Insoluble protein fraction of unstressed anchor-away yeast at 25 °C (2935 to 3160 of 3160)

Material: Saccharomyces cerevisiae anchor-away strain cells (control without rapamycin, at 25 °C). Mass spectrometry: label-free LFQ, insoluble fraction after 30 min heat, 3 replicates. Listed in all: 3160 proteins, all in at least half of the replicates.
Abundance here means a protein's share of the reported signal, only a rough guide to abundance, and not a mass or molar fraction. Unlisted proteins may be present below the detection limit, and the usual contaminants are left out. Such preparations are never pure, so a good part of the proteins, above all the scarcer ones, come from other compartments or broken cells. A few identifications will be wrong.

| rank | gene | accession | protein | amount (ppm) | seen in |
| --- | --- | --- | --- | --- | --- |
| 2935 | GEP3 | Q08622 | Genetic interactor of prohibitins 3, mitochondrial | 3.2 | 2/3 |
| 2936 | HER2 | Q03557 | Glutamyl-tRNA(Gln) amidotransferase subunit A, mitochondrial | 3.2 | 3/3 |
| 2937 | MRX1 | P40050 | MIOREX complex component 1 | 3.2 | 3/3 |
| 2938 | YOL107W | Q12239 | Transmembrane protein 115 homolog | 3.2 | 2/3 |
| 2939 | MST1 | P07236 | Threonine--tRNA ligase, mitochondrial | 3.1 | 2/3 |
| 2940 | SBE22 | P38814 | Protein SBE22 | 3.1 | 3/3 |
| 2941 | LSM1 | P47017 | LSM1-LSM7 complex subunit LSM1 | 3.1 | 3/3 |
| 2942 | VBA1 | Q04301 | Vacuolar basic amino acid transporter 1 | 3.1 | 2/3 |
| 2943 | BAS1 | P22035 | Myb-like DNA-binding protein BAS1 | 3.1 | 3/3 |
| 2944 | NNT1 | Q05874 | Protein N-terminal and lysine N-methyltransferase EFM7 | 3.1 | 3/3 |
| 2945 | PTP1 | P25044 | Tyrosine-protein phosphatase 1 | 3.1 | 3/3 |
| 2946 | SSQ1 | Q05931 | Iron-sulfur cluster biogenesis chaperone, mitochondrial | 3.1 | 3/3 |
| 2947 | MST28/MST27 | P39552 | Multicopy suppressor of SEC21 protein 28 | 3.1 | 3/3 |
| 2948 | GPX2 | P38143 | Glutathione peroxidase-like peroxiredoxin 2 | 3.1 | 3/3 |
| 2949 | PRP28 | P23394 | Pre-mRNA-splicing ATP-dependent RNA helicase PRP28 | 3.1 | 3/3 |
| 2950 | SWI6 | P09959 | Regulatory protein SWI6 | 3.1 | 3/3 |
| 2951 | SIR4 | P11978 | Regulatory protein SIR4 | 3.1 | 2/3 |
| 2952 | MUK1 | Q02866 | Protein MUK1 | 3 | 2/3 |
| 2953 | HFI1 | Q12060 | SAGA complex subunit HFI1 | 3 | 3/3 |
| 2954 | KIN28 | P06242 | Serine/threonine-protein kinase KIN28 | 3 | 2/3 |
| 2955 | CEF1 | Q03654 | Pre-mRNA-splicing factor CEF1 | 3 | 3/3 |
| 2956 | YHL017W | P38745 | Uncharacterized membrane protein YHL071W | 3 | 3/3 |
| 2957 | ACF4 | P47129 | Assembly-complementing factor 4 | 3 | 2/3 |
| 2958 | ELG1 | Q12050 | Telomere length regulation protein ELG1 | 3 | 3/3 |
| 2959 | ARP8 | Q12386 | Actin-like protein ARP8 | 3 | 3/3 |
| 2960 | KIP2 | P28743 | Kinesin-like protein KIP2 | 2.9 | 2/3 |
| 2961 | NTA1 | P40354 | Protein N-terminal amidase | 2.9 | 2/3 |
| 2962 | VAM3 | Q12241 | Syntaxin VAM3 | 2.9 | 3/3 |
| 2963 | GEA1 | P47102 | ARF guanine-nucleotide exchange factor 1 | 2.9 | 2/3 |
| 2964 | YNL320W | P42840 | Uncharacterized membrane protein YNL320W | 2.9 | 3/3 |
| 2965 | BCH2 | P36122 | Protein BCH2 | 2.9 | 3/3 |
| 2966 | YCR090C | P25654 | UPF0587 protein YCR090C | 2.9 | 3/3 |
| 2967 | GSH1 | P32477 | Glutamate--cysteine ligase | 2.9 | 2/3 |
| 2968 | OTU1 | P43558 | Ubiquitin thioesterase OTU1 | 2.9 | 2/3 |
| 2969 | RPE1 | P46969 | Ribulose-phosphate 3-epimerase | 2.9 | 2/3 |
| 2970 | GRX3 | Q03835 | Monothiol glutaredoxin-3 | 2.8 | 3/3 |
| 2971 | HIR1 | P32479 | Protein HIR1 | 2.8 | 3/3 |
| 2972 | SDS24 | P38314 | Protein SDS24 | 2.8 | 2/3 |
| 2973 | TOA2 | P32774 | Transcription initiation factor IIA subunit 2 | 2.8 | 2/3 |
| 2974 | ATP12 | P22135 | Protein ATP12, mitochondrial | 2.8 | 2/3 |
| 2975 | TPK3 | P05986 | cAMP-dependent protein kinase type 3 | 2.8 | 3/3 |
| 2976 | SAL1 | D6W196 | Truncated non-functional calcium-binding mitochondrial carrier SAL1-1 | 2.7 | 2/3 |
| 2977 | ULP1 | Q02724 | Ubiquitin-like-specific protease 1 | 2.7 | 2/3 |
| 2978 | BUD14 | P27637 | Bud site selection protein 14 | 2.7 | 3/3 |
| 2979 | HIF1 | Q12373 | HAT1-interacting factor 1 | 2.7 | 2/3 |
| 2980 | FMC1 | P40491 | ATP synthase assembly factor FMC1, mitochondrial | 2.7 | 3/3 |
| 2981 | SPT20 | P50875 | SAGA complex subunit SPT20 | 2.7 | 2/3 |
| 2982 | NDC80 | P40460 | Kinetochore protein NDC80 | 2.7 | 2/3 |
| 2983 | TIM17 | P39515 | Mitochondrial import inner membrane translocase subunit TIM17 | 2.7 | 2/3 |
| 2984 | DOT6 | P40059 | Transcriptional regulatory protein DOT6 | 2.7 | 3/3 |
| 2985 | STE12 | P13574 | Protein STE12 | 2.7 | 3/3 |
| 2986 | PTP3 | P40048 | Tyrosine-protein phosphatase 3 | 2.6 | 3/3 |
| 2987 | MUD2 | P36084 | Splicing factor MUD2 | 2.6 | 2/3 |
| 2988 | ATG40 | Q99325 | Autophagy-related protein 40 | 2.6 | 3/3 |
| 2989 | MTF2 | P10849 | Mitochondrial translation factor 2 | 2.6 | 2/3 |
| 2990 | RTR1 | P40084 | RNA polymerase II subunit B1 CTD phosphatase RTR1 | 2.6 | 3/3 |
| 2991 | CET1 | O13297 | mRNA-capping enzyme subunit beta | 2.6 | 3/3 |
| 2992 | DOS2 | P54858 | Protein DOS2 | 2.6 | 2/3 |
| 2993 | TFC1 | P32367 | Transcription factor tau 95 kDa subunit | 2.6 | 3/3 |
| 2994 | ATG2 | P53855 | Autophagy-related protein 2 | 2.6 | 3/3 |
| 2995 | ERC1 | P38767 | Ethionine resistance-conferring protein 1 | 2.6 | 2/3 |
| 2996 | CNM67 | P53865 | Chaotic nuclear migration protein 67 | 2.6 | 2/3 |
| 2997 | SAP155 | P43612 | SIT4-associating protein SAP155 | 2.6 | 3/3 |
| 2998 | MTR2 | P34232 | mRNA transport regulator MTR2 | 2.5 | 2/3 |
| 2999 | YBP2 | P53169 | YAP1-binding protein 2 | 2.5 | 3/3 |
| 3000 | CTK1 | Q03957 | CTD kinase subunit alpha | 2.5 | 2/3 |
| 3001 | ENT2 | Q05785 | Epsin-2 | 2.5 | 3/3 |
| 3002 | MSL1 | P40567 | U2 small nuclear ribonucleoprotein B'' | 2.5 | 2/3 |
| 3003 | RIC1 | P40395 | Guanine nucleotide exchange factor subunit RIC1 | 2.5 | 2/3 |
| 3004 | SPT7 | P35177 | SAGA complex subunit SPT7 | 2.5 | 2/3 |
| 3005 | YAP1 | P19880 | AP-1-like transcription factor YAP1 | 2.5 | 2/3 |
| 3006 | DAS2 | Q12084 | Putative uridine kinase DAS2 | 2.5 | 2/3 |
| 3007 | MET7 | Q08645 | Folylpolyglutamate synthase | 2.5 | 2/3 |
| 3008 | NMA2 | P53204 | Nicotinamide/nicotinic acid mononucleotide adenylyltransferase 2 | 2.5 | 2/3 |
| 3009 | REX3 | Q12090 | RNA exonuclease 3 | 2.5 | 2/3 |
| 3010 | LRS4 | Q04087 | Monopolin complex subunit LRS4 | 2.5 | 3/3 |
| 3011 | SKI7 | Q08491 | Superkiller protein 7 | 2.5 | 3/3 |
| 3012 | YLR326W | Q06170 | Uncharacterized membrane protein YLR326W | 2.5 | 2/3 |
| 3013 | GLE1 | Q12315 | mRNA export factor GLE1 | 2.4 | 2/3 |
| 3014 | PRM5 | P40476 | Pheromone-regulated membrane protein 5 | 2.4 | 3/3 |
| 3015 | SPC19 | Q03954 | DASH complex subunit SPC19 | 2.4 | 2/3 |
| 3016 | MAD1 | P40957 | Spindle assembly checkpoint component MAD1 | 2.4 | 2/3 |
| 3017 | IST3 | P40565 | U2 snRNP component IST3 | 2.4 | 3/3 |
| 3018 | YPR022C | Q12139 | Zinc finger protein YPR022C | 2.4 | 2/3 |
| 3019 | MTC4 | P38335 | Maintenance of telomere capping protein 4 | 2.4 | 2/3 |
| 3020 | AOS1 | Q06624 | DNA damage tolerance protein RHC31 | 2.4 | 3/3 |
| 3021 | VPS75 | P53853 | Vacuolar protein sorting-associated protein 75 | 2.4 | 2/3 |
| 3022 | GLO2 | Q05584 | Hydroxyacylglutathione hydrolase, cytoplasmic isozyme | 2.4 | 2/3 |
| 3023 | PPA2 | P28239 | Inorganic pyrophosphatase, mitochondrial | 2.4 | 3/3 |
| 3024 | REX2 | P54964 | Oligoribonuclease, mitochondrial | 2.4 | 2/3 |
| 3025 | GCV3 | P39726 | Glycine cleavage system H protein, mitochondrial | 2.4 | 2/3 |
| 3026 | PFD1 | P46988 | Prefoldin subunit 1 | 2.3 | 2/3 |
| 3027 | MSH3 | P25336 | DNA mismatch repair protein MSH3 | 2.3 | 3/3 |
| 3028 | HOF1 | Q05080 | Cytokinesis protein 2 | 2.3 | 3/3 |
| 3029 | SEN34 | P39707 | tRNA-splicing endonuclease subunit SEN34 | 2.3 | 2/3 |
| 3030 | RIB5 | P38145 | Riboflavin synthase | 2.3 | 2/3 |
| 3031 | FAP7 | Q12055 | Adenylate kinase isoenzyme 6 homolog FAP7 | 2.3 | 2/3 |
| 3032 | YHC1 | Q05900 | U1 small nuclear ribonucleoprotein C | 2.3 | 2/3 |
| 3033 | SOL1 | P50278 | 6-phosphogluconolactonase-like protein 1 | 2.3 | 2/3 |
| 3034 | SHQ1 | P40486 | Protein SHQ1 | 2.3 | 2/3 |
| 3035 | NBP2 | Q12163 | NAP1-binding protein 2 | 2.3 | 2/3 |
| 3036 | CYC2 | P38909 | Cytochrome c mitochondrial import factor CYC2 | 2.3 | 2/3 |
| 3037 | DAD3 | P69850 | DASH complex subunit DAD3 | 2.3 | 3/3 |
| 3038 | VPS41 | P38959 | Vacuolar protein sorting-associated protein 41 | 2.2 | 2/3 |
| 3039 | SPE2 | P21182 | S-adenosylmethionine decarboxylase proenzyme | 2.2 | 3/3 |
| 3040 | YSC84 | P32793 | Protein YSC84 | 2.2 | 2/3 |
| 3041 | HSL7 | P38274 | Protein arginine N-methyltransferase HSL7 | 2.2 | 3/3 |
| 3042 | ECM30 | Q06673 | Protein ECM30 | 2.2 | 2/3 |
| 3043 | GGA1 | Q06336 | ADP-ribosylation factor-binding protein GGA1 | 2.2 | 2/3 |
| 3044 | PYK2 | P52489 | Pyruvate kinase 2 | 2.2 | 2/3 |
| 3045 | PIH1 | P38768 | Protein interacting with Hsp90 1 | 2.2 | 3/3 |
| 3046 | TMN2 | Q04562 | Transmembrane 9 superfamily member 2 | 2.1 | 3/3 |
| 3047 | MSD1 | P15179 | Aspartate--tRNA ligase, mitochondrial | 2.1 | 3/3 |
| 3048 | FEN2 | P25621 | Pantothenate transporter FEN2 | 2.1 | 2/3 |
| 3049 | SIF2 | P38262 | SIR4-interacting protein SIF2 | 2.1 | 3/3 |
| 3050 | GAT1 | P43574 | Transcriptional regulatory protein GAT1 | 2.1 | 2/3 |
| 3051 | NOP19 | P53317 | Nucleolar protein 19 | 2.1 | 2/3 |
| 3052 | RUP1 | Q12242 | UBA domain-containing protein RUP1 | 2 | 2/3 |
| 3053 | SQS1 | P53866 | Protein SQS1 | 2 | 2/3 |
| 3054 | YML079W | Q03629 | Uncharacterized protein YML079W | 2 | 2/3 |
| 3055 | PEX15 | Q08215 | Peroxisomal membrane protein PEX15 | 2 | 3/3 |
| 3056 | DUS4 | Q06063 | tRNA-dihydrouridine(20a/20b) synthase [NAD(P)+] | 2 | 3/3 |
| 3057 | TFS1 | P14306 | Carboxypeptidase Y inhibitor | 2 | 3/3 |
| 3058 | HAT2 | P39984 | Histone acetyltransferase type B subunit 2 | 2 | 3/3 |
| 3059 | SCC2 | Q04002 | Sister chromatid cohesion protein 2 | 2 | 3/3 |
| 3060 | MSH1 | P25846 | DNA mismatch repair protein MSH1, mitochondrial | 2 | 3/3 |
| 3061 | AIM10 | P39965 | Probable proline--tRNA ligase, mitochondrial | 2 | 2/3 |
| 3062 | ULS1 | Q08562 | ATP-dependent helicase ULS1 | 2 | 3/3 |
| 3063 | PAN3 | P36102 | PAN2-PAN3 deadenylation complex subunit PAN3 | 1.9 | 3/3 |
| 3064 | SOL4 | P53315 | 6-phosphogluconolactonase 4 | 1.9 | 2/3 |
| 3065 | RKM1 | Q08961 | Ribosomal lysine N-methyltransferase 1 | 1.9 | 2/3 |
| 3066 | ISN1 | Q99312 | IMP-specific 5'-nucleotidase 1 | 1.9 | 2/3 |
| 3067 | TUB4 | P53378 | Tubulin gamma chain | 1.9 | 2/3 |
| 3068 | CTK2 | P46962 | CTD kinase subunit beta | 1.9 | 2/3 |
| 3069 | YMR160W | Q03823 | Uncharacterized protein YMR160W | 1.9 | 2/3 |
| 3070 | AKR2 | Q12013 | Probable palmitoyltransferase AKR2 | 1.9 | 2/3 |
| 3071 | YGL159W | P53110 | Uncharacterized protein YGL159W | 1.9 | 2/3 |
| 3072 | YDR391C | Q04170 | Uncharacterized protein YDR391C | 1.8 | 2/3 |
| 3073 | SAD1 | P43589 | Pre-mRNA-splicing factor SAD1 | 1.8 | 2/3 |
| 3074 | PPZ2 | P33329 | Serine/threonine-protein phosphatase PP-Z2 | 1.8 | 2/3 |
| 3075 | NNR1 | P40165 | NAD(P)H-hydrate epimerase | 1.8 | 2/3 |
| 3076 | LSM3 | P57743 | LSM complex subunit LSM3 | 1.8 | 2/3 |
| 3077 | GLG2 | P47011 | Glycogenin-2 | 1.7 | 2/3 |
| 3078 | MUD1 | P32605 | U1 small nuclear ribonucleoprotein A | 1.7 | 3/3 |
| 3079 | GLD1 | Q06104 | Golgi/endosome-localized DSC protein 1 | 1.7 | 2/3 |
| 3080 | POP3 | P53833 | Ribonucleases P/MRP protein subunit POP3 | 1.7 | 3/3 |
| 3081 | INM1 | P38710 | Inositol monophosphatase 1 | 1.6 | 2/3 |
| 3082 | RKM3 | P38222 | Ribosomal lysine N-methyltransferase 3 | 1.6 | 2/3 |
| 3083 | ART5 | P53244 | Arrestin-related trafficking adapter 5 | 1.6 | 2/3 |
| 3084 | TY2B-GR2/TY2B-F | P0CX64 | Transposon Ty2-GR2 Gag-Pol polyprotein | 1.6 | 3/3 |
| 3085 | YAT1 | P80235 | Putative mitochondrial carnitine O-acetyltransferase | 1.6 | 2/3 |
| 3086 | YDR090C | Q03193 | Uncharacterized membrane protein YDR090C | 1.6 | 2/3 |
| 3087 | RHB1 | P25378 | GTP-binding protein RHB1 | 1.6 | 2/3 |
| 3088 | GLG1 | P36143 | Glycogenin-1 | 1.6 | 2/3 |
| 3089 | MET5 | P47169 | Sulfite reductase [NADPH] subunit beta | 1.6 | 2/3 |
| 3090 | ZRT1 | P32804 | Zinc-regulated transporter 1 | 1.6 | 3/3 |
| 3091 | PMD1 | P32634 | Negative regulator of sporulation PMD1 | 1.6 | 2/3 |
| 3092 | SPT4 | P32914 | Transcription elongation factor SPT4 | 1.5 | 2/3 |
| 3093 | VTA1 | Q06263 | Vacuolar protein sorting-associated protein VTA1 | 1.5 | 2/3 |
| 3094 | DMA2 | P53924 | E3 ubiquitin-protein ligase DMA2 | 1.5 | 2/3 |
| 3095 | SCM3 | Q12334 | Protein SCM3 | 1.5 | 2/3 |
| 3096 | CAB1 | Q04430 | Pantothenate kinase CAB1 | 1.5 | 2/3 |
| 3097 | MET10 | P39692 | Sulfite reductase [NADPH] flavoprotein component | 1.5 | 2/3 |
| 3098 | CEM1 | P39525 | 3-oxoacyl-[acyl-carrier-protein] synthase homolog | 1.5 | 2/3 |
| 3099 | ZRT3 | P34240 | Zinc-regulated transporter 3 | 1.5 | 2/3 |
| 3100 | AIM2 | P39721 | Protein AIM2 | 1.5 | 3/3 |
| 3101 | KHA1 | P40309 | K(+)/H(+) antiporter 1 | 1.4 | 2/3 |
| 3102 | TAH1 | P25638 | TPR repeat-containing protein associated with Hsp90 | 1.4 | 2/3 |
| 3103 | NNR2 | P36059 | ATP-dependent (S)-NAD(P)H-hydrate dehydratase | 1.4 | 2/3 |
| 3104 | YNR065C | P53751 | Uncharacterized membrane glycoprotein YNR065C | 1.4 | 2/3 |
| 3105 | MSA2 | P36157 | Putative transcriptional activator MSA2 | 1.4 | 2/3 |
| 3106 | SPO73 | P40031 | Sporulation-specific protein 73 | 1.4 | 2/3 |
| 3107 | BOR1 | P53838 | Boron transporter 1 | 1.3 | 3/3 |
| 3108 | COS7 | Q07788 | Protein COS7 | 1.3 | 3/3 |
| 3109 | YMR265C | Q03508 | Uncharacterized protein YMR265C | 1.3 | 2/3 |
| 3110 | UGA3 | P26370 | Transcriptional activator protein UGA3 | 1.3 | 2/3 |
| 3111 | SPC97 | P38863 | Spindle pole body component SPC97 | 1.3 | 2/3 |
| 3112 | FOL3 | Q12676 | Dihydrofolate synthetase | 1.3 | 3/3 |
| 3113 | NGL2 | Q03264 | RNA exonuclease NGL2 | 1.3 | 2/3 |
| 3114 | SHG1 | P38337 | COMPASS component SHG1 | 1.3 | 3/3 |
| 3115 | SLM5 | P25345 | Asparagine--tRNA ligase, mitochondrial | 1.3 | 2/3 |
| 3116 | PSY4 | P38193 | Serine/threonine-protein phosphatase 4 regulatory subunit 2 | 1.3 | 2/3 |
| 3117 | BNA7 | Q04066 | Kynurenine formamidase | 1.3 | 2/3 |
| 3118 | VPS15 | P22219 | Serine/threonine-protein kinase VPS15 | 1.3 | 2/3 |
| 3119 | JEM1 | P40358 | DnaJ-like chaperone JEM1 | 1.2 | 2/3 |
| 3120 | ABZ2 | Q03266 | Aminodeoxychorismate lyase | 1.2 | 2/3 |
| 3121 | DOA4 | P32571 | Ubiquitin carboxyl-terminal hydrolase 4 | 1.2 | 3/3 |
| 3122 | PEX19 | Q07418 | Peroxisomal membrane protein import receptor PEX19 | 1.2 | 2/3 |
| 3123 | EFM3 | P47163 | Protein-lysine N-methyltransferase EFM3 | 1.2 | 2/3 |
| 3124 | FAB1 | P34756 | 1-phosphatidylinositol 3-phosphate 5-kinase FAB1 | 1.2 | 2/3 |
| 3125 | YJR085C | P47131 | TMEM14 protein homolog YJR085C | 1.2 | 2/3 |
| 3126 | CCH1 | P50077 | Calcium-channel protein CCH1 | 1.2 | 2/3 |
| 3127 | HER1 | Q12276 | HMG2-induced ER-remodeling protein 1 | 1.2 | 2/3 |
| 3128 | SRB6 | P32570 | Mediator of RNA polymerase II transcription subunit 22 | 1.2 | 2/3 |
| 3129 | AFG1 | P32317 | Protein AFG1 | 1.1 | 2/3 |
| 3130 | CAB3 | P36076 | Coenzyme A biosynthesis protein 3 | 1 | 2/3 |
| 3131 | SIP3 | P38717 | Membrane-anchored lipid-binding protein SIP3 | 1 | 3/3 |
| 3132 | MNE1 | P24720 | Protein MNE1 | 1 | 3/3 |
| 3133 | AXL1 | P40851 | Putative protease AXL1 | 1 | 3/3 |
| 3134 | SEN2 | P16658 | tRNA-splicing endonuclease subunit SEN2 | 1 | 2/3 |
| 3135 | SNX41 | Q04053 | Sorting nexin-41 | 1 | 2/3 |
| 3136 | HFA1 | P32874 | Acetyl-CoA carboxylase, mitochondrial | 1 | 2/3 |
| 3137 | LSB5 | P25369 | LAS seventeen-binding protein 5 | 0.98 | 2/3 |
| 3138 | PMA2 | P19657 | Plasma membrane ATPase 2 | 0.95 | 2/3 |
| 3139 | YHR112C | P38716 | Uncharacterized trans-sulfuration enzyme YHR112C | 0.95 | 2/3 |
| 3140 | YGL185C | P53100 | Putative 2-hydroxyacid dehydrogenase YGL185C | 0.92 | 2/3 |
| 3141 | SPC42 | P36094 | Spindle pole body component SPC42 | 0.91 | 2/3 |
| 3142 | ESL2 | P36168 | EST/SMG-like protein 2 | 0.89 | 2/3 |
| 3143 | MRC1 | P25588 | Mediator of replication checkpoint protein 1 | 0.88 | 2/3 |
| 3144 | AEP2 | P22136 | ATPase expression protein 2, mitochondrial | 0.87 | 2/3 |
| 3145 | ITC1 | P53125 | Imitation switch two complex protein 1 | 0.87 | 2/3 |
| 3146 | NTG1 | P31378 | Endonuclease III homolog 1 | 0.84 | 2/3 |
| 3147 | TDA3 | P38758 | Putative oxidoreductase TDA3 | 0.83 | 2/3 |
| 3148 | HSE1 | P38753 | Class E vacuolar protein-sorting machinery protein HSE1 | 0.82 | 2/3 |
| 3149 | HOS2 | P53096 | Probable histone deacetylase HOS2 | 0.81 | 2/3 |
| 3150 | IAH1 | P41734 | Isoamyl acetate-hydrolyzing esterase | 0.79 | 2/3 |
| 3151 | CTT1 | P06115 | Catalase T | 0.77 | 2/3 |
| 3152 | RIB3 | Q99258 | 3,4-dihydroxy-2-butanone 4-phosphate synthase | 0.73 | 2/3 |
| 3153 | NNF1 | P47149 | Kinetochore-associated protein NNF1 | 0.7 | 2/3 |
| 3154 | IES4 | Q08561 | Ino eighty subunit 4 | 0.59 | 2/3 |
| 3155 | VPS8 | P39702 | Vacuolar protein sorting-associated protein 8 | 0.58 | 2/3 |
| 3156 | CAR2 | P07991 | Ornithine aminotransferase | 0.46 | 2/3 |
| 3157 | APM2 | P38700 | Adaptin medium chain homolog APM2 | 0.43 | 2/3 |
| 3158 | RCN1 | P36054 | Calcipressin-like protein | 0.39 | 2/3 |
| 3159 | BUD2 | P33314 | Inhibitory regulator protein BUD2/CLA2 | 0.38 | 2/3 |
| 3160 | HBT1 | Q07653 | Protein HBT1 | 0.16 | 2/3 |